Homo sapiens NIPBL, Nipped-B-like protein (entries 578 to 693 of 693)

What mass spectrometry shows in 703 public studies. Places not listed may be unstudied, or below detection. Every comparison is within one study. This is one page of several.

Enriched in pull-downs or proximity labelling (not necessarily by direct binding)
• TurboID-Δ133p53β pull-down vs TurboID alone [streptavidin pull-downs from human U2OS Flp-In T-REx cells expressing TurboID fusions, induced with tetracycline for 24 h]: 3× (n=3)
• RPA70 pull-down vs IgG control [anti-RPA70 immunoprecipitates from FACS-sorted G1-phase human U-2 OS FUCCI cells vs anti-IgG control immunoprecipitates from FACS-sorted G1-phase human U-2 OS FUCCI cells]: quantified only in RPA70 IP (n=4)
• H3K9me3-targeted ProtA-Turbo vs IgG-targeted control [streptavidin pull-downs after antibody-targeted ProtA-Turbo biotinylation in human U937 cells]: 5× (n=3)
• SUMO2/3 pull-down vs IgG control pull-down, vehicle-treated [RIME chromatin pull-downs from human VCaP cells]: quantified only in SUMO DMSO vehicle (n=3)

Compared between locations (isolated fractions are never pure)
• anion exchange late peak vs protein extract [guanidine-HCl extracts of thoracic aortic aneurysm tissue from patients]: 2.9× higher (n=4)
• blood outgrowth endothelial cells vs umbilical vein endothelial cells, both untreated [Homo sapiens]: 1.9× lower (n=3)
• nucleus vs cytosol, resting cells [Homo sapiens CD4+ T cells]: 8.4× higher (n=3)
• nucleus vs cytoplasm in mock-infected cells [Homo sapiens cultured cells]: 55× higher (n=4)
• fibroblasts vs iPSCs [Homo sapiens]: 1.5× lower (n=3)
• foreskin fibroblasts vs H9 embryonic stem cells [Homo sapiens]: 1.3× lower (n=3)
• foreskin fibroblasts vs HS980 embryonic stem cells [Homo sapiens]: 1.4× lower (n=3)
• nuclear vs cytoplasmic fraction, mock-infected [Homo sapiens foreskin fibroblasts]: 12× higher (n=3)
• microsomes vs cell lysate [human HEK293T cells expressing cleavable epitope-tagged REEP5]: 1.6× lower (n=3)
• HUVECs vs iPSCs [Homo sapiens]: 5.8× lower (n=3)
• MoVes vs small EVs [extracellular vesicles from human MDA-MB-231 breast cancer cells]: 1.8× lower (n=3)
• nucleus vs whole cell input [human neural stem cells]: 6.4× higher (n=4)
• nucleus vs cytosol [human neural stem cells]: 11× higher (n=4)

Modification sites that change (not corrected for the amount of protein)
• K1082 acetylation (Q6KC79): MS-275 (3 µM, 6 h) vs untreated [human HAP1 cells]: 1.3× lower (n=3)
• K1082 acetylation (Q6KC79): MS-275 (3 µM, 24 h) vs untreated [human HAP1 cells]: 1.5× lower (n=3)
• K1082 acetylation (Q6KC79): HDAC3 knockout with catalytically inactive HDAC3 vs wild type [human HAP1 cells]: 1.5× higher (n=3)
• K1247 acetylation (Q6KC79): HDAC3 knockout with catalytically inactive HDAC3 vs wild type [human HAP1 cells]: 1.4× higher (n=3)
• K336 acetylation (Q6KC79): MS-275 (3 µM, 6 h) vs untreated [human HAP1 cells]: 1.4× lower (n=3)
• K336 acetylation (Q6KC79): MS-275 (3 µM, 24 h) vs untreated [human HAP1 cells]: 2.5× lower (n=3)
• K336 acetylation (Q6KC79): KANSL2 knockout vs wild type [human JJN3 multiple myeloma cells]: 1.4× higher (n=4)
• K565 acetylation (Q6KC79): MS-275 (3 µM, 24 h) vs untreated [human HAP1 cells]: 1.9× lower (n=3)
• K639 acetylation (Q6KC79): HDAC3 knockout with catalytically inactive HDAC3 vs wild type [human HAP1 cells]: 2.4× higher (n=3)
• K697 acetylation (Q6KC79): MS-275 (3 µM, 24 h) vs untreated [human HAP1 cells]: 1.3× lower (n=3)
• K697 acetylation (Q6KC79): HDAC3 knockout with catalytically inactive HDAC3 vs wild type [human HAP1 cells]: 1.7× higher (n=3)
• K775 acetylation (Q6KC79): HDAC3 knockout with catalytically inactive HDAC3 vs wild type [human HAP1 cells]: 1.5× higher (n=3)
• K862 acetylation (Q6KC79): MS-275 (3 µM, 24 h) vs untreated [human HAP1 cells]: 1.5× lower (n=3)
• K907 acetylation (Q6KC79): MS-275 (3 µM, 6 h) vs untreated [human HAP1 cells]: 1.3× higher (n=3)
• K907 acetylation (Q6KC79): HDAC3 knockout with catalytically inactive HDAC3 vs wild type [human HAP1 cells]: 2× higher (n=3)
• K911 acetylation (Q6KC79): MS-275 (3 µM, 24 h) vs untreated [human HAP1 cells]: 1.5× lower (n=3)
• K916 acetylation (Q6KC79): HDAC3 knockout with catalytically inactive HDAC3 vs wild type [human HAP1 cells]: 1.6× higher (n=3)
• S1042 phosphorylation (Q6KC79): 30 min anti-IgM stimulation vs unstimulated, both with DMSO solvent [human BL-2 Burkitt lymphoma cells]: 1.6× higher (n=2)
• S1077 phosphorylation (Q6KC79): vvDD-IL2 vaccinia virus infection vs mock [human PANC-1 pancreatic carcinoma cells]: 2.2× higher (n=4)
• S1096 phosphorylation (Q6KC79): MRTX1257 (72 h) vs DMSO [human SW837 colorectal cancer cells]: 2.1× higher (n=4)
• S150 phosphorylation (Q6KC79): 10% serum (10 min) vs untreated [human cardiac myocytes (HCM) in culture]: 1.9× higher (n=4)
• S243 phosphorylation (Q6KC79): LB-100 (4 µM, 12 h) vs untreated [human SW-480 colorectal adenocarcinoma cells]: 3.8× higher (n=4)
• S255 phosphorylation (Q6KC79): 10% serum (10 min) vs untreated [human BT-474 cells]: 24× higher (n=4)
• S255 phosphorylation (Q6KC79): 10% serum (10 min) vs untreated [human HaCaT cells]: 4.1× higher (n=4)
• S255 phosphorylation (Q6KC79): SCF (8 min) vs untreated [human skin-derived mast cells cultured from skin]: quantified only in SCF 8 min (n=3)
• S255 phosphorylation (Q6KC79): SCF (30 min) vs untreated [human skin-derived mast cells cultured from skin]: quantified only in SCF 30 min (n=3)
• S255 phosphorylation (Q6KC79): SCF (8 min) vs untreated [human skin-derived mast cells cultured from foreskin tissue]: quantified only in SCF 8 min (n=3)
• S255 phosphorylation (Q6KC79): SCF (30 min) vs untreated [human skin-derived mast cells cultured from foreskin tissue]: quantified only in SCF 30 min (n=3)
• S256 phosphorylation (Q6KC79): 10% serum (10 min) vs untreated [human HaCaT cells]: 11× higher (n=4)
• S256 phosphorylation (Q6KC79): DYRK1B-SFB overexpression (doxycycline, 36 h) vs DYRK1B control line [human RPE1 epithelial cells]: 1.4× lower (n=2)
• S2652 phosphorylation (Q6KC79): vvDD-IL2 vaccinia virus infection vs mock [human PANC-1 pancreatic carcinoma cells]: 1.5× higher (n=4)
• S2658 phosphorylation (Q6KC79): cisplatin for 24 h vs untreated, V5-CT45 cells [human OVCAR5 ovarian cancer cells]: 2.2× lower (n=4)
• S2658 phosphorylation (Q6KC79): USP7 inhibitor (2 h) vs untreated [human retinal pigment epithelial cells]: 1.3× lower (n=3)
• S2658 phosphorylation (Q6KC79): USP7 inhibitor (4 h) vs untreated [human retinal pigment epithelial cells]: 1.4× lower (n=2)
• S2658 phosphorylation (Q6KC79): okadaic acid vs untreated [human retinal pigment epithelial cells]: 1.6× lower (n=3)
• S2672 phosphorylation (Q6KC79): DYRK1B-SFB overexpression (doxycycline, 36 h) vs DYRK1B control line [human RPE1 epithelial cells]: 1.4× lower (n=2)
• S274 phosphorylation (Q6KC79): 10% serum (10 min) vs untreated [human DLD-1 cells]: 1.5× higher (n=4)
• S280 phosphorylation (Q6KC79): 10% serum (10 min) vs untreated [human cardiac myocytes (HCM) in culture]: 2.1× lower (n=4)
• S280 phosphorylation (Q6KC79): 10% serum (10 min) vs untreated [human DLD-1 cells]: 1.8× lower (n=4)
• S280 phosphorylation (Q6KC79): MRTX1257 (24 h) vs DMSO [human NCI-H358 lung cancer cells]: 1.6× higher (n=4)
• S280 phosphorylation (Q6KC79): copanlisib plus subasumstat (24 h) vs vehicle control (24 h) [human pancreatic ductal adenocarcinoma cells]: 1.6× higher (n=3)
• S280 phosphorylation (Q6KC79): DYRK1B-SFB overexpression (doxycycline, 36 h) vs DYRK1B control line [human RPE1 epithelial cells]: 2.9× lower (n=2)
• S280 phosphorylation (Q6KC79): DYRK1A(WT)-SFB overexpression vs parental [human RPE-1 retinal pigment epithelial cells]: 2.4× lower (n=4)
• S280 phosphorylation (Q6KC79): kinase-dead DYRK1A(K188R)-SFB vs wild-type DYRK1A-SFB overexpression [human RPE-1 retinal pigment epithelial cells]: 1.9× higher (n=4)
• S280 phosphorylation (Q6KC79): SCF (8 min) vs untreated [human skin-derived mast cells cultured from skin]: 1.8× lower (n=3)
• S280 phosphorylation (Q6KC79): SCF (30 min) vs untreated [human skin-derived mast cells cultured from skin]: 1.7× lower (n=3)
• S280 phosphorylation (Q6KC79): SCF (8 min) vs untreated [human skin-derived mast cells cultured from foreskin tissue]: 1.8× lower (n=3)
• S280 phosphorylation (Q6KC79): SCF (30 min) vs untreated [human skin-derived mast cells cultured from foreskin tissue]: 1.7× lower (n=3)
• S280 and/or S284 phosphorylation (Q6KC79): okadaic acid vs untreated [human retinal pigment epithelial cells]: 1.6× higher (n=3)
• S280 and/or S284 phosphorylation (Q6KC79): 10 µM ALGERNON (72 h) vs untreated [human U251 glioblastoma cells]: 1.9× lower (n=4)
• S284 phosphorylation (Q6KC79): cisplatin for 24 h vs untreated, V5 control cells [human OVCAR5 ovarian cancer cells]: 2.2× higher (n=4)
• S284 phosphorylation (Q6KC79): cisplatin for 24 h vs untreated, V5-CT45 cells [human OVCAR5 ovarian cancer cells]: 2.8× higher (n=4)
• S284 phosphorylation (Q6KC79): DYRK1A(WT)-SFB overexpression vs parental [human RPE-1 retinal pigment epithelial cells]: 2× lower (n=4)
• S284 phosphorylation (Q6KC79): kinase-dead DYRK1A(K188R)-SFB vs wild-type DYRK1A-SFB overexpression [human RPE-1 retinal pigment epithelial cells]: 1.6× higher (n=4)
• S301 phosphorylation (Q6KC79): 10% serum (10 min) vs untreated [human cardiac myocytes (HCM) in culture]: 20× lower (n=4)
• S301 phosphorylation (Q6KC79): 10% serum (10 min) vs untreated [human HaCaT cells]: 46× higher (n=4)
• S301 phosphorylation (Q6KC79): Salmonella infection (30 min) vs uninfected [human HCT116 cells]: 1.9× higher (n=3)
• S301 phosphorylation (Q6KC79): Salmonella infection for 2 h vs 30 min [human HCT116 cells]: 1.7× lower (n=3)
• S305 phosphorylation (Q6KC79): 10% serum (10 min) vs untreated [human ML-1 cells]: 110× higher (n=4)
• S306 phosphorylation (Q6KC79): 10% serum (10 min) vs untreated [human ML-1 cells]: 78× lower (n=4)
• S306 phosphorylation (Q6KC79): DYRK1A(WT)-SFB overexpression vs parental [human RPE-1 retinal pigment epithelial cells]: 2× lower (n=4)
• S306 phosphorylation (Q6KC79): kinase-dead DYRK1A(K188R)-SFB vs wild-type DYRK1A-SFB overexpression [human RPE-1 retinal pigment epithelial cells]: 1.9× higher (n=4)
• S318 phosphorylation (Q6KC79): cisplatin for 24 h vs untreated, V5 control cells [human OVCAR5 ovarian cancer cells]: 2.2× lower (n=4)
• S318 phosphorylation (Q6KC79): brigatinib (2.5 µM, 24 h) vs untreated [human OVCAR-8 ovarian cancer cells]: 1.3× higher (n=3)
• S318 phosphorylation (Q6KC79): DYRK1A(WT)-SFB overexpression vs parental [human RPE-1 retinal pigment epithelial cells]: 1.7× lower (n=4)
• S318 phosphorylation (Q6KC79): kinase-dead DYRK1A(K188R)-SFB vs wild-type DYRK1A-SFB overexpression [human RPE-1 retinal pigment epithelial cells]: 1.7× higher (n=4)
• S318 phosphorylation (Q6KC79): LB-100 (4 µM, 12 h) vs untreated [human SW-480 colorectal adenocarcinoma cells]: 1.5× lower (n=4)
• S349 phosphorylation (Q6KC79): MRTX1257 (24 h) vs DMSO [human NCI-H358 lung cancer cells]: 1.6× lower (n=4)
• S349 phosphorylation (Q6KC79): DYRK1B-SFB overexpression (doxycycline, 36 h) vs DYRK1B control line [human RPE1 epithelial cells]: 2.2× lower (n=2)
• S349 phosphorylation (Q6KC79): 8 days vs 0 min of differentiation [human pluripotent stem cells differentiating into cerebral organoids]: 1.5× lower (n=4)
• S350 phosphorylation (Q6KC79): MRTX1257 (24 h) vs DMSO [human NCI-H358 lung cancer cells]: 1.7× lower (n=4)
• S350 phosphorylation (Q6KC79): DYRK1A(WT)-SFB overexpression vs parental [human RPE-1 retinal pigment epithelial cells]: 1.8× lower (n=4)
• S350 phosphorylation (Q6KC79): kinase-dead DYRK1A(K188R)-SFB vs wild-type DYRK1A-SFB overexpression [human RPE-1 retinal pigment epithelial cells]: 2.6× higher (n=4)
• S679 phosphorylation (Q6KC79): vvDD-IL2 vaccinia virus infection vs mock [human PANC-1 pancreatic carcinoma cells]: 1.4× lower (n=4)
• S679 phosphorylation (Q6KC79): copanlisib plus subasumstat (24 h) vs vehicle control (24 h) [human pancreatic ductal adenocarcinoma cells]: 1.6× lower (n=3)
• S709 phosphorylation (Q6KC79): copanlisib (24 h) vs vehicle control (24 h) [human pancreatic ductal adenocarcinoma cells]: 3× higher (n=3)
• S709 phosphorylation (Q6KC79): copanlisib plus subasumstat (24 h) vs vehicle control (24 h) [human pancreatic ductal adenocarcinoma cells]: 3.1× higher (n=3)
• S882 phosphorylation (Q6KC79): vvDD-IL2 vaccinia virus infection vs mock [human PANC-1 pancreatic carcinoma cells]: 1.3× higher (n=4)
• S912 phosphorylation (Q6KC79): 30 min anti-IgM stimulation vs unstimulated, both with DMSO solvent [human BL-2 Burkitt lymphoma cells]: 1.8× lower (n=2)
• T2663 phosphorylation (Q6KC79): vvDD-IL2 vaccinia virus infection vs mock [human PANC-1 pancreatic carcinoma cells]: 1.5× higher (n=4)
• T2663 phosphorylation (Q6KC79): DYRK1B-SFB overexpression (doxycycline, 36 h) vs DYRK1B control line [human RPE1 epithelial cells]: 1.4× lower (n=2)
• T592 phosphorylation (Q6KC79): cisplatin for 24 h vs untreated, V5-CT45 cells [human OVCAR5 ovarian cancer cells]: 4.2× higher (n=4)
• T592 phosphorylation (Q6KC79): additional 10% serum (10 min) vs untreated [human SU-DHL-4 cells]: 11× higher (n=4)
• T599 phosphorylation (Q6KC79): MRTX1257 (24 h) vs DMSO [human NCI-H358 lung cancer cells]: 2× lower (n=4)
• T599 phosphorylation (Q6KC79): MRTX1257 (24 h) vs DMSO [human MIA PaCa-2 pancreatic cancer cells]: 1.9× lower (n=4)
• T599 phosphorylation (Q6KC79): cisplatin for 24 h vs untreated, V5-CT45 cells [human OVCAR5 ovarian cancer cells]: quantified only in CT45 cisplatin 24h (n=4)
• T599 phosphorylation (Q6KC79): vvDD-IL2 vaccinia virus infection vs mock [human PANC-1 pancreatic carcinoma cells]: 1.5× lower (n=4)
• T599 phosphorylation (Q6KC79): copanlisib (24 h) vs vehicle control (24 h) [human pancreatic ductal adenocarcinoma cells]: 2× lower (n=3)
• T599 phosphorylation (Q6KC79): copanlisib plus subasumstat (24 h) vs vehicle control (24 h) [human pancreatic ductal adenocarcinoma cells]: 1.9× lower (n=3)
• T702 phosphorylation (Q6KC79): MRTX1257 (24 h) vs DMSO [human NCI-H358 lung cancer cells]: 1.4× higher (n=4)
• T702 phosphorylation (Q6KC79): MRTX1257 (24 h) vs DMSO [human SW837 colorectal cancer cells]: 1.5× higher (n=4)
• T702 phosphorylation (Q6KC79): MRTX1257 (72 h) vs DMSO [human SW837 colorectal cancer cells]: 1.6× higher (n=4)
• T713 phosphorylation (Q6KC79): 30 min anti-IgM stimulation vs unstimulated, both with DMSO solvent [human BL-2 Burkitt lymphoma cells]: 1.6× lower (n=2)
• T724 phosphorylation (Q6KC79): 30 min anti-IgM stimulation vs unstimulated, both with DMSO solvent [human BL-2 Burkitt lymphoma cells]: 2.1× lower (n=2)
• T724 phosphorylation (Q6KC79): MRTX1257 (24 h) vs DMSO [human NCI-H358 lung cancer cells]: 1.4× lower (n=4)
• T724 phosphorylation (Q6KC79): MRTX1257 (24 h) vs DMSO [human MIA PaCa-2 pancreatic cancer cells]: 1.8× lower (n=4)
• T724 phosphorylation (Q6KC79): vvDD-IL2 vaccinia virus infection vs mock [human PANC-1 pancreatic carcinoma cells]: 1.9× lower (n=4)
• T735 phosphorylation (Q6KC79): 30 min anti-IgM stimulation vs unstimulated, both with DMSO solvent [human BL-2 Burkitt lymphoma cells]: 1.5× lower (n=2)
• T757 phosphorylation (Q6KC79): 30 min anti-IgM stimulation vs unstimulated, both with DMSO solvent [human BL-2 Burkitt lymphoma cells]: 1.8× lower (n=2)